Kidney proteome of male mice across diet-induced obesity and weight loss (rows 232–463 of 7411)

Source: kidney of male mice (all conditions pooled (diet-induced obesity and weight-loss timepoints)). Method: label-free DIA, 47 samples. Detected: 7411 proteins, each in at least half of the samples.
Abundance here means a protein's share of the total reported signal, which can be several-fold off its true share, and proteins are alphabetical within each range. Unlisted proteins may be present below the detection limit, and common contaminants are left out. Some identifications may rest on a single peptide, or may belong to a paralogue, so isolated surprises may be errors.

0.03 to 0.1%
gene name,description
Aadat,"Kynurenine/alpha-aminoadipate aminotransferase, mitochondrial"
Abat,"4-aminobutyrate aminotransferase, mitochondrial"
Abcd3,ATP-binding cassette sub-family D member 3
Acaa1a,"3-ketoacyl-CoA thiolase A, peroxisomal"
Acad10,Acyl-CoA dehydrogenase family member 10
Acad11,Acyl-CoA dehydrogenase family member 11
Aco1,Cytoplasmic aconitate hydratase
Acot13,Acyl-coenzyme A thioesterase 13
Acox3,Peroxisomal acyl-coenzyme A oxidase 3
Acss1,"Acetyl-coenzyme A synthetase 2-like, mitochondrial"
Actn1,Alpha-actinin-1
Actn4,Alpha-actinin-4
Aifm1,"Apoptosis-inducing factor 1, mitochondrial"
Ak3,"GTP:AMP phosphotransferase AK3, mitochondrial"
Ak4,"Adenylate kinase 4, mitochondrial"
Aldh1a2,Retinal dehydrogenase 2
Aldh7a1,Alpha-aminoadipic semialdehyde dehydrogenase
Aldh8a1,2-aminomuconic semialdehyde dehydrogenase
Anpep,Aminopeptidase N
Anxa5,Annexin A5
Apoa1,Apolipoprotein A-I
Apoo,MICOS complex subunit Mic26
Arhgdia,Rho GDP-dissociation inhibitor 1
Arpc4,Actin-related protein 2/3 complex subunit 4
Asl,Argininosuccinate lyase
Atp5f1d,"ATP synthase F(1) complex subunit delta, mitochondrial"
Atp5f1e,"ATP synthase F(1) complex subunit epsilon, mitochondrial"
Atp5if1,"ATPase inhibitor, mitochondrial"
Atp6v0d1,V-type proton ATPase subunit d 1
Atp6v1e1,V-type proton ATPase subunit E 1
Auh,"Methylglutaconyl-CoA hydratase, mitochondrial"
Bdh1,"D-beta-hydroxybutyrate dehydrogenase, mitochondrial"
Bdh2,Dehydrogenase/reductase SDR family member 6
Bpnt1,"3'(2'),5'-bisphosphate nucleotidase 1"
Calb1,Calbindin
Canx,Calnexin
Cct8,T-complex protein 1 subunit theta
Cda,Cytidine deaminase
Ces1f,Carboxylesterase 1F
Ces2c,Acylcarnitine hydrolase
Cfl1,Cofilin-1
Chchd3,MICOS complex subunit Mic19
Chdh,"Choline dehydrogenase, mitochondrial"
Clic1,Chloride intracellular channel protein 1
Clic4,Chloride intracellular channel protein 4
Clybl,"Citramalyl-CoA lyase, mitochondrial"
Col4a2,Collagen alpha-2(IV) chain
Col6a1,Collagen alpha-1(VI) chain
Cox7b,"Cytochrome c oxidase subunit 7B, mitochondrial"
Cpt1a,"Carnitine O-palmitoyltransferase 1, liver isoform"
Cpt2,"Carnitine O-palmitoyltransferase 2, mitochondrial"
Cryzl2,Quinone oxidoreductase-like protein 2
Cth,Cystathionine gamma-lyase
Cyb5b,Cytochrome b5 type B
Cyb5r3,NADH-cytochrome b5 reductase 3
Dab2,Disabled homolog 2
Dao,D-amino-acid oxidase
Dbi,Acyl-CoA-binding protein
Dbt,"Lipoamide acyltransferase component of branched-chain alpha-keto acid dehydrogenase complex, mitochondrial"
Ddah1,"N(G),N(G)-dimethylarginine dimethylaminohydrolase 1"
Dlat,"Dihydrolipoyllysine-residue acetyltransferase component of pyruvate dehydrogenase complex, mitochondrial"
Dpep1,Dipeptidase 1
Echdc2,"Enoyl-CoA hydratase domain-containing protein 2, mitochondrial"
Eci1,"Enoyl-CoA delta isomerase 1, mitochondrial"
Eci2,Enoyl-CoA delta isomerase 2
Eef1g,Elongation factor 1-gamma
Eif5a,Eukaryotic translation initiation factor 5A-1
Eno2,Gamma-enolase
Ephx2,Bifunctional epoxide hydrolase 2
Etfdh,"Electron transfer flavoprotein-ubiquinone oxidoreductase, mitochondrial"
Ezr,Ezrin
Fabp4,"Fatty acid-binding protein, adipocyte"
Fis1,Mitochondrial fission 1 protein
Fmo1,Flavin-containing monooxygenase 1
Galm,Galactose mutarotase
Gatd3,"Glutamine amidotransferase-like class 1 domain-containing protein 3, mitochondrial"
Gdi2,Rab GDP dissociation inhibitor beta
Gm2a,Ganglioside GM2 activator
Gnai2,Guanine nucleotide-binding protein G(i) subunit alpha-2
Got1,"Aspartate aminotransferase, cytoplasmic"
Gpi,Glucose-6-phosphate isomerase
Gsta3,Glutathione S-transferase A3
Gstm5,Glutathione S-transferase Mu 5
Gstp1,Glutathione S-transferase P 1
Gstt2,Glutathione S-transferase theta-2
Gstz1,Maleylacetoacetate isomerase
H1-2,Histone H1.2
H2bc21,Histone H2B type 2-E
Hadhb,"Trifunctional enzyme subunit beta, mitochondrial"
Hgd,"Homogentisate 1,2-dioxygenase"
Hint2,Adenosine 5'-monophosphoramidase HINT2
Hmgb1,High mobility group protein B1
Hnrnpa1,Heterogeneous nuclear ribonucleoprotein A1
Hnrnpa3,Heterogeneous nuclear ribonucleoprotein A3
Hnrnpd,Heterogeneous nuclear ribonucleoprotein D0
Hnrnpk,Heterogeneous nuclear ribonucleoprotein K
Hnrnpu,Heterogeneous nuclear ribonucleoprotein U
Hoga1,"4-hydroxy-2-oxoglutarate aldolase, mitochondrial"
Hsd17b10,3-hydroxyacyl-CoA dehydrogenase type-2
Hsp90aa1,Heat shock protein HSP 90-alpha
Hsp90b1,Endoplasmin
Hspg2,Basement membrane-specific heparan sulfate proteoglycan core protein
Iah1,Isoamyl acetate-hydrolyzing esterase 1 homolog
Immt,MICOS complex subunit Mic60
Khk,Ketohexokinase
Kmo,Kynurenine 3-monooxygenase
Lmna,Prelamin-A/C
Lypla1,Acyl-protein thioesterase 1
Macroh2a1,Core histone macro-H2A.1
Marf1,Meiosis regulator and mRNA stability factor 1
Mccc2,"Methylcrotonoyl-CoA carboxylase beta chain, mitochondrial"
Me1,NADP-dependent malic enzyme
Mep1b,Meprin A subunit beta
Mgst3,"Glutathione S-transferase 3, mitochondrial"
Miox,Inositol oxygenase
Mpc1,Mitochondrial pyruvate carrier 1
Mpc2,Mitochondrial pyruvate carrier 2
Mrpl12,Large ribosomal subunit protein bL12m
Msn,Moesin
Mtarc2,Mitochondrial amidoxime reducing component 2
Mtco1,Cytochrome c oxidase subunit 1
Mthfd1,"C-1-tetrahydrofolate synthase, cytoplasmic"
Myh10,Myosin-10
Myh11,Myosin-11
Myh9,Myosin-9
Myl6,Myosin light polypeptide 6
Myl6b,Myosin light chain 6B
Myl9,Myosin regulatory light polypeptide 9
Napsa,Napsin-A
Ndufa5,NADH dehydrogenase [ubiquinone] 1 alpha subcomplex subunit 5
Ndufa7,NADH dehydrogenase [ubiquinone] 1 alpha subcomplex subunit 7
Ndufa8,NADH dehydrogenase [ubiquinone] 1 alpha subcomplex subunit 8
Ndufa9,"NADH dehydrogenase [ubiquinone] 1 alpha subcomplex subunit 9, mitochondrial"
Ndufb3,NADH dehydrogenase [ubiquinone] 1 beta subcomplex subunit 3
Ndufb4,NADH dehydrogenase [ubiquinone] 1 beta subcomplex subunit 4
Ndufb6,NADH dehydrogenase [ubiquinone] 1 beta subcomplex subunit 6
Ndufb8,"NADH dehydrogenase [ubiquinone] 1 beta subcomplex subunit 8, mitochondrial"
Ndufc2,NADH dehydrogenase [ubiquinone] 1 subunit C2
Ndufs2,"NADH dehydrogenase [ubiquinone] iron-sulfur protein 2, mitochondrial"
Ndufs3,"NADH dehydrogenase [ubiquinone] iron-sulfur protein 3, mitochondrial"
Ndufs4,"NADH dehydrogenase [ubiquinone] iron-sulfur protein 4, mitochondrial"
Ndufs7,"NADH dehydrogenase [ubiquinone] iron-sulfur protein 7, mitochondrial"
Ndufs8,"NADH dehydrogenase [ubiquinone] iron-sulfur protein 8, mitochondrial"
Ndufv1,"NADH dehydrogenase [ubiquinone] flavoprotein 1, mitochondrial"
Ndufv2,"NADH dehydrogenase [ubiquinone] flavoprotein 2, mitochondrial"
Nid1,Nidogen-1
Nme1,Nucleoside diphosphate kinase A
Nnt,"NAD(P) transhydrogenase, mitochondrial"
Oat,"Ornithine aminotransferase, mitochondrial"
Pabpc1,Polyadenylate-binding protein 1
Pah,Phenylalanine-4-hydroxylase
Park7,Parkinson disease protein 7 homolog
Pbld1,Phenazine biosynthesis-like domain-containing protein 1
Pbld2,Phenazine biosynthesis-like domain-containing protein 2
Pcca,"Propionyl-CoA carboxylase alpha chain, mitochondrial"
Pccb,"Propionyl-CoA carboxylase beta chain, mitochondrial"
Pck1,"Phosphoenolpyruvate carboxykinase, cytosolic [GTP]"
Pdia2,Protein disulfide-isomerase A2
Pdia6,Protein disulfide-isomerase A6
Pdzk1ip1,PDZK1-interacting protein 1
Pgd,"6-phosphogluconate dehydrogenase, decarboxylating"
Pklr,Pyruvate kinase PKLR
Pls3,Plastin-3
Ppa2,"Inorganic pyrophosphatase 2, mitochondrial"
Prodh,"Proline dehydrogenase 1, mitochondrial"
Psmd4,26S proteasome non-ATPase regulatory subunit 4
Qdpr,Dihydropteridine reductase
Rab1a,Ras-related protein Rab-1A
Rab5a,Ras-related protein Rab-5A
Rab5c,Ras-related protein Rab-5C
Rab7a,Ras-related protein Rab-7a
Rack1,Small ribosomal subunit protein RACK1
Ran,GTP-binding nuclear protein Ran
Rap1a,Ras-related protein Rap-1A
Rpl13,Large ribosomal subunit protein eL13
Rpl15,Large ribosomal subunit protein eL15
Rpl18,Large ribosomal subunit protein eL18
Rpl27,Large ribosomal subunit protein eL27
Rpl27a,Large ribosomal subunit protein uL15
Rpl28,Large ribosomal subunit protein eL28
Rpl35,Large ribosomal subunit protein uL29
Rpl4,Large ribosomal subunit protein uL4
Rpl6,Large ribosomal subunit protein eL6
Rpl7,Large ribosomal subunit protein uL30
Rpl7a,Large ribosomal subunit protein eL8
Rplp2,Large ribosomal subunit protein P2
Rps10,Small ribosomal subunit protein eS10
Rps11,Small ribosomal subunit protein uS17
Rps13,Small ribosomal subunit protein uS15
Rps15a,Small ribosomal subunit protein uS8
Rps18,Small ribosomal subunit protein uS13
Rps19,Small ribosomal subunit protein eS19
Rps2,Small ribosomal subunit protein uS5
Rps23,Small ribosomal subunit protein uS12
Rps25,Small ribosomal subunit protein eS25
Rps6,Small ribosomal subunit protein eS6
Rps8,Small ribosomal subunit protein eS8
Rps9,Small ribosomal subunit protein uS4
Rpsa,Small ribosomal subunit protein uS2
S100g,Protein S100-G
Samm50,Sorting and assembly machinery component 50 homolog
Serpina1a,Alpha-1-antitrypsin 1-1
Shmt2,"Serine hydroxymethyltransferase, mitochondrial"
Slc22a2,Solute carrier family 22 member 2
Slc25a10,Mitochondrial dicarboxylate carrier
Slc25a11,Mitochondrial 2-oxoglutarate/malate carrier protein
Slc3a1,Amino acid transporter heavy chain SLC3A1
Slc4a4,Electrogenic sodium bicarbonate cotransporter 1
Slc5a2,Sodium/glucose cotransporter 2
Sptan1,"Spectrin alpha chain, non-erythrocytic 1"
Sptbn1,"Spectrin beta chain, non-erythrocytic 1"
Sqor,"Sulfide:quinone oxidoreductase, mitochondrial"
St13,Hsc70-interacting protein
Tagln2,Transgelin-2
Taldo1,Transaldolase
Tf,Serotransferrin
Tgm2,Protein-glutamine gamma-glutamyltransferase 2
Tkt,Transketolase
Tpp1,Tripeptidyl-peptidase 1
Trap1,"Heat shock protein 75 kDa, mitochondrial"
Tst,Thiosulfate sulfurtransferase
Tubb5,Tubulin beta-5 chain
Txn,Thioredoxin
Ube2n,Ubiquitin-conjugating enzyme E2 N
Uqcr10,Cytochrome b-c1 complex subunit 9
Uqcr11,Cytochrome b-c1 complex subunit 10
Vcl,Vinculin
Vim,Vimentin
Vwa8,von Willebrand factor A domain-containing protein 8
Xylb,Xylulose kinase
Ywhab,14-3-3 protein beta/alpha
Ywhae,14-3-3 protein epsilon